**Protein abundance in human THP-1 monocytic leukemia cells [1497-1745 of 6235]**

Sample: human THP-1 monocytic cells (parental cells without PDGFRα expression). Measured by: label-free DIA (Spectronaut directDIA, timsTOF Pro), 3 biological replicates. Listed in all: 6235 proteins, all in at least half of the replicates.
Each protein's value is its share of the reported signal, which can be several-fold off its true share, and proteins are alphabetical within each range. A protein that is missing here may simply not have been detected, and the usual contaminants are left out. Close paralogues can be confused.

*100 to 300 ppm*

| symbol | protein id | description |
| --- | --- | --- |
| AAAS | Q9NRG9 | Aladin |
| ACP1 | P24666 | Low molecular weight phosphotyrosine protein phosphatase |
| ADAM10 | O14672 | Disintegrin and metalloproteinase domain-containing protein 10 |
| ADNP | Q9H2P0 | Activity-dependent neuroprotector homeobox protein |
| AGPS | O00116 | Alkyldihydroxyacetonephosphate synthase, peroxisomal |
| AMPD2 | Q01433 | AMP deaminase 2 |
| AP2S1 | P53680 | AP-2 complex subunit sigma |
| APAF1 | O14727 | Apoptotic protease-activating factor 1 |
| ARF6 | P62330 | ADP-ribosylation factor 6 |
| ARFGAP2 | Q8N6H7 | ADP-ribosylation factor GTPase-activating protein 2 |
| ARHGAP17 | Q68EM7 | Rho GTPase-activating protein 17 |
| ATG7 | O95352 | Ubiquitin-like modifier-activating enzyme ATG7 |
| ATP13A1 | Q9HD20 | Endoplasmic reticulum transmembrane helix translocase |
| BABAM1 | Q9NWV8 | BRISC and BRCA1-A complex member 1 |
| BAG6 | P46379 | Large proline-rich protein BAG6 |
| BAZ1A | Q9NRL2 | Bromodomain adjacent to zinc finger domain protein 1A |
| BIN2 | Q9UBW5 | Bridging integrator 2 |
| BOLA2 | Q9H3K6 | BolA-like protein 2 |
| BPNT2 | Q9NX62 | Golgi-resident adenosine 3',5'-bisphosphate 3'-phosphatase |
| CCDC47 | Q96A33 | PAT complex subunit CCDC47 |
| CD33 | P20138 | Myeloid cell surface antigen CD33 |
| CD44 | P16070 | CD44 antigen |
| CDC20 | Q12834 | Cell division cycle protein 20 homolog |
| CDC73 | Q6P1J9 | Parafibromin |
| CDK2 | P24941 | Cyclin-dependent kinase 2 |
| CDV3 | Q9UKY7 | Protein CDV3 homolog |
| CHAF1B | Q13112 | Chromatin assembly factor 1 subunit B |
| CHD4 | Q14839 | Chromodomain-helicase-DNA-binding protein 4 |
| CHMP4B | Q9H444 | Charged multivesicular body protein 4b |
| CLNS1A | P54105 | Methylosome subunit pICln |
| CLPB | Q9H078 | Mitochondrial disaggregase |
| CMPK2 | Q5EBM0 | UMP-CMP kinase 2, mitochondrial |
| COPG2 | Q9UBF2 | Coatomer subunit gamma-2 |
| COPS7A | Q9UBW8 | COP9 signalosome complex subunit 7a |
| CPNE3 | O75131 | Copine-3 |
| CRTAP | O75718 | Cartilage-associated protein |
| CSNK2A2 | P19784 | Casein kinase II subunit alpha' |
| CSTF2T | Q9H0L4 | Cleavage stimulation factor subunit 2 tau variant |
| CUL4A | Q13619 | Cullin-4A |
| CYB5B | O43169 | Cytochrome b5 type B |
| DBT | P11182 | Lipoamide acyltransferase component of branched-chain alpha-keto acid dehydrogenase complex, mitochondrial |
| DDX50 | Q9BQ39 | ATP-dependent RNA helicase DDX50 |
| DDX54 | Q8TDD1 | ATP-dependent RNA helicase DDX54 |
| DHX29 | Q7Z478 | ATP-dependent RNA helicase DHX29 |
| DIS3 | Q9Y2L1 | Exosome complex exonuclease RRP44 |
| DNAJC5 | Q9H3Z4 | DnaJ homolog subfamily C member 5 |
| DNPH1 | O43598 | 5-hydroxymethyl-dUMP N-hydrolase |
| DUS3L | Q96G46 | tRNA-dihydrouridine(47) synthase [NAD(P)(+)]-like |
| EGLN1 | Q9GZT9 | Egl nine homolog 1 |
| EIF2B5 | Q13144 | Translation initiation factor eIF2B subunit epsilon |
| ELF1 | P32519 | ETS-related transcription factor Elf-1 |
| EML2 | O95834 | Echinoderm microtubule-associated protein-like 2 |
| ERAP1 | Q9NZ08 | Endoplasmic reticulum aminopeptidase 1 |
| EXOC3 | O60645 | Exocyst complex component 3 |
| EXOSC10 | Q01780 | Exosome complex component 10 |
| EXOSC2 | Q13868 | Exosome complex component RRP4 |
| EXOSC7 | Q15024 | Exosome complex component RRP42 |
| FAM3C | Q92520 | Protein FAM3C |
| FCER1G | P30273 | High affinity immunoglobulin epsilon receptor subunit gamma |
| FOXK1 | P85037 | Forkhead box protein K1 |
| FTH1 | P02794 | Ferritin heavy chain |
| GALM | Q96C23 | Galactose mutarotase |
| GAPVD1 | Q14C86 | GTPase-activating protein and VPS9 domain-containing protein 1 |
| GATAD2B | Q8WXI9 | Transcriptional repressor p66-beta |
| GFPT1 | Q06210 | Glutamine--fructose-6-phosphate aminotransferase [isomerizing] 1 |
| GHITM | Q9H3K2 | Growth hormone-inducible transmembrane protein |
| GLA | P06280 | Alpha-galactosidase A |
| GLG1 | Q92896 | Golgi apparatus protein 1 |
| GORASP2 | Q9H8Y8 | Golgi reassembly-stacking protein 2 |
| GPX4 | P36969 | Phospholipid hydroperoxide glutathione peroxidase GPX4 |
| GRWD1 | Q9BQ67 | Glutamate-rich WD repeat-containing protein 1 |
| GSTM3 | P21266 | Glutathione S-transferase Mu 3 |
| GTF2F1 | P35269 | General transcription factor IIF subunit 1 |
| GTSF1 | Q8WW33 | Gametocyte-specific factor 1 |
| HAT1 | O14929 | Histone acetyltransferase type B catalytic subunit |
| HBS1L | Q9Y450 | HBS1-like protein |
| HDHD5 | Q9BXW7 | Haloacid dehalogenase-like hydrolase domain-containing 5 |
| IDE | P14735 | Insulin-degrading enzyme |
| IDH3B | O43837 | Isocitrate dehydrogenase [NAD] subunit beta, mitochondrial |
| IFT25 | Q9Y547 | Intraflagellar transport protein 25 homolog |
| IK | Q13123 | Protein Red |
| ILKAP | Q9H0C8 | Integrin-linked kinase-associated serine/threonine phosphatase 2C |
| IPO4 | Q8TEX9 | Importin-4 |
| IPO9 | Q96P70 | Importin-9 |
| IRF8 | Q02556 | Interferon regulatory factor 8 |
| ISOC1 | Q96CN7 | Isochorismatase domain-containing protein 1 |
| JPT1 | Q9UK76 | Jupiter microtubule associated homolog 1 |
| KDM1A | O60341 | Lysine-specific histone demethylase 1A |
| KDM2B | Q8NHM5 | Lysine-specific demethylase 2B |
| KDM4A | O75164 | Lysine-specific demethylase 4A |
| KLC1 | Q07866 | Kinesin light chain 1 |
| KRR1 | Q13601 | KRR1 small subunit processome component homolog |
| LEMD2 | Q8NC56 | LEM domain-containing protein 2 |
| LGALS3BP | Q08380 | Galectin-3-binding protein |
| LILRB4 | Q8NHJ6 | Leukocyte immunoglobulin-like receptor subfamily B member 4 |
| LRRC47 | Q8N1G4 | Leucine-rich repeat-containing protein 47 |
| LSM3 | P62310 | U6 snRNA-associated Sm-like protein LSm3 |
| LSM7 | Q9UK45 | U6 snRNA-associated Sm-like protein LSm7 |
| LYAR | Q9NX58 | Cell growth-regulating nucleolar protein |
| LYN | P07948 | Tyrosine-protein kinase Lyn |
| MAD2L1 | Q13257 | Mitotic spindle assembly checkpoint protein MAD2A |
| MEMO1 | Q9Y316 | Protein MEMO1 |
| METAP1 | P53582 | Methionine aminopeptidase 1 |
| MMP14 | P50281 | Matrix metalloproteinase-14 |
| MOV10 | Q9HCE1 | Helicase MOV-10 |
| MRPL19 | P49406 | Large ribosomal subunit protein bL19m |
| MRPL24 | Q96A35 | Large ribosomal subunit protein uL24m |
| MRPL47 | Q9HD33 | Large ribosomal subunit protein uL29m |
| MRPS18A | Q9NVS2 | Large ribosomal subunit protein mL66 |
| MRPS27 | Q92552 | Small ribosomal subunit protein mS27 |
| MTHFD2 | P13995 | Bifunctional methylenetetrahydrofolate dehydrogenase/cyclohydrolase, mitochondrial |
| MX2 | P20592 | Interferon-induced GTP-binding protein Mx2 |
| MYCBP2 | O75592 | E3 ubiquitin-protein ligase MYCBP2 |
| NAA10 | P41227 | N-alpha-acetyltransferase 10 |
| NAGA | P17050 | Alpha-N-acetylgalactosaminidase |
| NCAM2 | O15394 | Neural cell adhesion molecule 2 |
| NCAPG | Q9BPX3 | Condensin complex subunit 3 |
| NCF4 | Q15080 | Neutrophil cytosol factor 4 |
| NCOA5 | Q9HCD5 | Nuclear receptor coactivator 5 |
| NDUFA10 | O95299 | NADH dehydrogenase [ubiquinone] 1 alpha subcomplex subunit 10, mitochondrial |
| NDUFB3 | O43676 | NADH dehydrogenase [ubiquinone] 1 beta subcomplex subunit 3 |
| NDUFB5 | O43674 | NADH dehydrogenase [ubiquinone] 1 beta subcomplex subunit 5, mitochondrial |
| NDUFB6 | O95139 | NADH dehydrogenase [ubiquinone] 1 beta subcomplex subunit 6 |
| NDUFS2 | O75306 | NADH dehydrogenase [ubiquinone] iron-sulfur protein 2, mitochondrial |
| NDUFS7 | O75251 | NADH dehydrogenase [ubiquinone] iron-sulfur protein 7, mitochondrial |
| NDUFV1 | P49821 | NADH dehydrogenase [ubiquinone] flavoprotein 1, mitochondrial |
| NDUFV2 | P19404 | NADH dehydrogenase [ubiquinone] flavoprotein 2, mitochondrial |
| NEGR1 | Q7Z3B1 | Neuronal growth regulator 1 |
| NELFB | Q8WX92 | Negative elongation factor B |
| NLN | Q9BYT8 | Neurolysin, mitochondrial |
| NME2 | P22392 | Nucleoside diphosphate kinase B |
| NOP10 | Q9NPE3 | H/ACA ribonucleoprotein complex subunit 3 |
| NRDC | O43847 | Nardilysin |
| NSFL1C | Q9UNZ2 | NSFL1 cofactor p47 |
| NUDCD3 | Q8IVD9 | NudC domain-containing protein 3 |
| NUP107 | P57740 | Nuclear pore complex protein Nup107 |
| NUP205 | Q92621 | Nuclear pore complex protein Nup205 |
| NUP85 | Q9BW27 | Nuclear pore complex protein Nup85 |
| NUTF2 | P61970 | Nuclear transport factor 2 |
| NXF1 | Q9UBU9 | Nuclear RNA export factor 1 |
| OGDH | Q02218 | 2-oxoglutarate dehydrogenase complex component E1 |
| OGFR | Q9NZT2 | Opioid growth factor receptor |
| OGT | O15294 | UDP-N-acetylglucosamine--peptide N-acetylglucosaminyltransferase 110 kDa subunit |
| OSGEP | Q9NPF4 | tRNA N6-adenosine threonylcarbamoyltransferase |
| OXSR1 | O95747 | Serine/threonine-protein kinase OSR1 |
| PARVG | Q9HBI0 | Gamma-parvin |
| PCYOX1 | Q9UHG3 | Prenylcysteine oxidase 1 |
| PDHX | O00330 | Pyruvate dehydrogenase protein X component, mitochondrial |
| PDLIM7 | Q9NR12 | PDZ and LIM domain protein 7 |
| PFAS | O15067 | Phosphoribosylformylglycinamidine synthase |
| PFDN2 | Q9UHV9 | Prefoldin subunit 2 |
| PICALM | Q13492 | Phosphatidylinositol-binding clathrin assembly protein |
| PLOD1 | Q02809 | Procollagen-lysine,2-oxoglutarate 5-dioxygenase 1 |
| POLA2 | Q14181 | DNA polymerase alpha subunit B |
| POLE3 | Q9NRF9 | DNA polymerase epsilon subunit 3 |
| POLR1A | O95602 | DNA-directed RNA polymerase I subunit RPA1 |
| POP1 | Q99575 | Ribonucleases P/MRP protein subunit POP1 |
| PPIL1 | Q9Y3C6 | Peptidyl-prolyl cis-trans isomerase-like 1 |
| PPP2R5D | Q14738 | Serine/threonine-protein phosphatase 2A 56 kDa regulatory subunit delta isoform |
| PPP5C | P53041 | Serine/threonine-protein phosphatase 5 |
| PQBP1 | O60828 | Polyglutamine-binding protein 1 |
| PRPS2 | P11908 | Ribose-phosphate pyrophosphokinase 2 |
| PSMD9 | O00233 | 26S proteasome non-ATPase regulatory subunit 9 |
| PSPH | P78330 | Phosphoserine phosphatase |
| PTPA | Q15257 | Serine/threonine-protein phosphatase 2A activator |
| PTPN11 | Q06124 | Tyrosine-protein phosphatase non-receptor type 11 |
| PUS1 | Q9Y606 | Pseudouridylate synthase 1 homolog |
| PYCARD | Q9ULZ3 | Apoptosis-associated speck-like protein containing a CARD |
| QDPR | P09417 | Dihydropteridine reductase |
| RAD50 | Q92878 | DNA repair protein RAD50 |
| RASSF2 | P50749 | Ras association domain-containing protein 2 |
| RBBP5 | Q15291 | Retinoblastoma-binding protein 5 |
| RBM22 | Q9NW64 | Pre-mRNA-splicing factor RBM22 |
| RBM26 | Q5T8P6 | RNA-binding protein 26 |
| RBM3 | P98179 | RNA-binding protein 3 |
| RECQL5 | O94762 | ATP-dependent DNA helicase Q5 |
| RELA | Q04206 | Transcription factor p65 |
| RENBP | P51606 | N-acylglucosamine 2-epimerase |
| RFC1 | P35251 | Replication factor C subunit 1 |
| RGS10 | O43665 | Regulator of G-protein signaling 10 |
| RHOC | P08134 | Rho-related GTP-binding protein RhoC |
| RLF | Q13129 | Zinc finger protein Rlf |
| RNASEH2C | Q8TDP1 | Ribonuclease H2 subunit C |
| RO60 | P10155 | RNA-binding protein RO60 |
| RRP1B | Q14684 | Ribosomal RNA processing protein 1 homolog B |
| RTF1 | Q92541 | RNA polymerase-associated protein RTF1 homolog |
| RUNX1 | Q01196 | Runt-related transcription factor 1 |
| RUNX3 | Q13761 | Runt-related transcription factor 3 |
| SAMM50 | Q9Y512 | Sorting and assembly machinery component 50 homolog |
| SCARB1 | Q8WTV0 | Scavenger receptor class B member 1 |
| SCARB2 | Q14108 | Lysosome membrane protein 2 |
| SCFD1 | Q8WVM8 | Sec1 family domain-containing protein 1 |
| SDF2L1 | Q9HCN8 | Stromal cell-derived factor 2-like protein 1 |
| SEC24D | O94855 | Protein transport protein Sec24D |
| SEPTIN11 | Q9NVA2 | Septin-11 |
| SIPA1 | Q96FS4 | Signal-induced proliferation-associated protein 1 |
| SLC1A4 | P43007 | Neutral amino acid transporter A |
| SLC25A10 | Q9UBX3 | Mitochondrial dicarboxylate carrier |
| SLC67A1 | Q96BI1 | Solute carrier family 67 member A1 |
| SMARCD2 | Q92925 | SWI/SNF-related matrix-associated actin-dependent regulator of chromatin subfamily D member 2 |
| SMCHD1 | A6NHR9 | Structural maintenance of chromosomes flexible hinge domain-containing protein 1 |
| SMU1 | Q2TAY7 | WD40 repeat-containing protein SMU1 |
| SORBS3 | O60504 | Vinexin |
| SPAG9 | O60271 | C-Jun-amino-terminal kinase-interacting protein 4 |
| SRI | P30626 | Sorcin |
| SRSF11 | Q05519 | Serine/arginine-rich splicing factor 11 |
| SSR3 | Q9UNL2 | Translocon-associated protein subunit gamma |
| SURF6 | O75683 | Surfeit locus protein 6 |
| TAF15 | Q92804 | TATA-binding protein-associated factor 2N |
| TARS2 | Q9BW92 | Threonine--tRNA ligase, mitochondrial |
| TBC1D13 | Q9NVG8 | TBC1 domain family member 13 |
| TBCC | Q15814 | Tubulin-specific chaperone C |
| TBCD | Q9BTW9 | Tubulin-specific chaperone D |
| TDRD7 | Q8NHU6 | Tudor domain-containing protein 7 |
| TEX264 | Q9Y6I9 | Testis-expressed protein 264 |
| TGOLN2 | O43493 | Trans-Golgi network integral membrane protein 2 |
| THOC3 | Q96J01 | THO complex subunit 3 |
| TIMM44 | O43615 | Mitochondrial import inner membrane translocase subunit TIM44 |
| TM9SF3 | Q9HD45 | Transmembrane 9 superfamily member 3 |
| TMEM43 | Q9BTV4 | Transmembrane protein 43 |
| TMOD3 | Q9NYL9 | Tropomodulin-3 |
| TNPO3 | Q9Y5L0 | Transportin-3 |
| TNS3 | Q68CZ2 | Tensin-3 |
| TSNAX | Q99598 | Translin-associated protein X |
| TSPAN3 | O60637 | Tetraspanin-3 |
| TTYH3 | Q9C0H2 | Protein tweety homolog 3 |
| TUBGCP2 | Q9BSJ2 | Gamma-tubulin complex component 2 |
| UAP1L1 | Q3KQV9 | UDP-N-acetylhexosamine pyrophosphorylase-like protein 1 |
| UBA3 | Q8TBC4 | NEDD8-activating enzyme E1 catalytic subunit |
| UBE2D2 | P62837 | Ubiquitin-conjugating enzyme E2 D2 |
| UBTF | P17480 | Nucleolar transcription factor 1 |
| UFM1 | P61960 | Ubiquitin-fold modifier 1 |
| UHRF1 | Q96T88 | E3 ubiquitin-protein ligase UHRF1 |
| UNC45A | Q9H3U1 | Protein unc-45 homolog A |
| UQCRQ | O14949 | Cytochrome b-c1 complex subunit 8 |
| USP39 | Q53GS9 | Ubiquitin carboxyl-terminal hydrolase 39 |
| VAT1L | Q9HCJ6 | Synaptic vesicle membrane protein VAT-1 homolog-like |
| VPS13C | Q709C8 | Intermembrane lipid transfer protein VPS13C |
| VPS25 | Q9BRG1 | Vacuolar protein-sorting-associated protein 25 |
| VPS26B | Q4G0F5 | Vacuolar protein sorting-associated protein 26B |
| VTA1 | Q9NP79 | Vacuolar protein sorting-associated protein VTA1 homolog |
| WASF2 | Q9Y6W5 | Actin-binding protein WASF2 |
| WBP11 | Q9Y2W2 | WW domain-binding protein 11 |
| WDR33 | Q9C0J8 | pre-mRNA 3' end processing protein WDR33 |
| WDR5 | P61964 | WD repeat-containing protein 5 |
| WNK1 | Q9H4A3 | Serine/threonine-protein kinase WNK1 |
| XAB2 | Q9HCS7 | Pre-mRNA-splicing factor SYF1 |
| YTHDF2 | Q9Y5A9 | YTH domain-containing family protein 2 |
| ZC3H15 | Q8WU90 | Zinc finger CCCH domain-containing protein 15 |